# Mus musculus Cep164 – Centrosomal protein of 164 kDa [Q5DU05]

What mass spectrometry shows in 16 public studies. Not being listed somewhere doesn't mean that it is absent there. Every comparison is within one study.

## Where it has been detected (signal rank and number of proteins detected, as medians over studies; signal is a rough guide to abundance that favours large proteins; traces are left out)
* MIN6 cells; no. 1100 of 8300 (1 study)
* round spermatids; no. 1200 of 7000 (1 study)
* NIH-3T3 cells; no. 2700 of 6800 (1 study)
* spermatocytes; no. 3000 of 7000 (1 study)
* MII oocytes; no. 3000 of 5200 (2 studies)
* late 1-cell embryo; no. 3400 of 5200 (2 studies, 3300 to 3500)
* liver; no. 4500 of 6500 (1 study)

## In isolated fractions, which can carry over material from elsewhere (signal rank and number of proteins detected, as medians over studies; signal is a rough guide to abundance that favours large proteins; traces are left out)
* pluripotent stem cells, chromatin; no. 1100 of 5600 (1 study)

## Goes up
* old (24 months) vs young (3 months) — whole lung of C57BL/6 mice — quantified only in old (n=4)

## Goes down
* anti-IgM + anti-CD40 + IL-4 (40 h) vs naive — B cells purified from lymph nodes of adult C57BL/6 mice — 8.7-fold (n=3)
* anti-IgM + IL-4 (40 h) vs naive — B cells purified from lymph nodes of adult C57BL/6 mice — 9.7-fold (n=3)
* CYLD-deficient vs wild-type, day 3 of reprogramming — mouse embryonic fibroblasts and early iPSC colonies during reprogramming with Yamanaka factors — 2-fold (n=3)
* 4F mini-oocytes (day 21) vs in vivo fully grown oocytes — oocyte-like cells (mini-oocytes) induced in culture from mouse embryonic stem cells vs fully grown oocytes collected from ovaries of mice — 4.9-fold (n=3)
* 8F mini-oocytes (day 21) vs in vivo fully grown oocytes — oocyte-like cells (mini-oocytes) induced in culture from mouse embryonic stem cells vs fully grown oocytes collected from ovaries of mice — 6.8-fold (n=3)

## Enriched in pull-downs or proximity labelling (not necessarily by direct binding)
* FLAG-Eif4a2 PTC pull-down vs empty FLAG vector — anti-FLAG pull-downs from Eif4a2-knockout mouse embryonic stem cells — quantified only in Eif4a2 PTC (n=3)

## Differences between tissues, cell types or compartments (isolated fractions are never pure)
* brain capillary fraction vs whole brain lysate — Mus musculus — quantified only in whole brain (n=4)

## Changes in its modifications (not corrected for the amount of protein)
* S1357 phosphorylation (Q5DU05): 4OHT induction of cRAF-ErT2 (2 h) vs non-induced, both with DMSO — Erk1-knockout, Erk2-null mouse embryonic stem cells expressing analogue-sensitive Erk2 Q103A and inducible cRAF-ErT2 — 1.3-fold higher (n=3)
* S270 and/or S273 and/or T280 phosphorylation (Q5DU05): JAK2 V617F vs wild-type JAK2, both untreated — mouse Ba/F3 pro-B cells expressing JAK2 — quantified only in WT untreated (n=4)
* S405 phosphorylation (Q5DU05): dexamethasone vs untreated, both insulin-stimulated — mouse 3T3-L1 adipocytes differentiated in culture — 3.3-fold higher (n=4)
* S405 phosphorylation (Q5DU05): dexamethasone vs untreated, both unstimulated — mouse 3T3-L1 adipocytes differentiated in culture — 1.9-fold higher (n=4)